== Nectin1 (Nectin-1) in Rattus norvegicus [F1LNP8] ==

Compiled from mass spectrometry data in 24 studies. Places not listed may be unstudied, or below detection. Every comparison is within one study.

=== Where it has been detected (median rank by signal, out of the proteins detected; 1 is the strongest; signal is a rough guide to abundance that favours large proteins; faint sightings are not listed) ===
- medial amygdala — rank 1500 of 4500 (1 study)
- hippocampus — rank 1700 of 4800 (7 studies, 1400 to 2100)
- frontal cortex — rank 1900 of 5800 (2 studies)
- medial prefrontal cortex — rank 2000 of 4500 (1 study)
- neocortex — rank 1800 of 3300 (1 study)
- brain — rank 2000 of 3900 (3 studies, 950 to 3500)
- nucleus accumbens — rank 2500 of 5900 (2 studies, 2200 to 2900)
- neurointermediate lobe of pituitary — rank 2800 of 6800 (1 study)
- spinal cord — rank 3000 of 7100 (1 study)
- trigeminal ganglion — rank 2800 of 4800 (1 study)
- heart primordium — rank 3500 of 7200 (1 study)
- cortical neurons — rank 3100 of 4700 (1 study)
- cerebellum molecular layer — rank 3300 of 5100 (1 study)
- cerebellar white matter — rank 3300 of 4900 (1 study)
- kidney — rank 5100 of 7600 (2 studies, 4700 to 5500)

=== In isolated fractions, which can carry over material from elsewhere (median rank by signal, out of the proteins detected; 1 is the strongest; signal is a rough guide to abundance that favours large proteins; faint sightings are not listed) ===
- cortical neurons, cell surface — rank 52 of 830 (1 study)
- hippocampus, synaptoneurosomes — rank 870 of 3800 (1 study)
- frontal cortex, synaptosomes — rank 1500 of 6700 (1 study)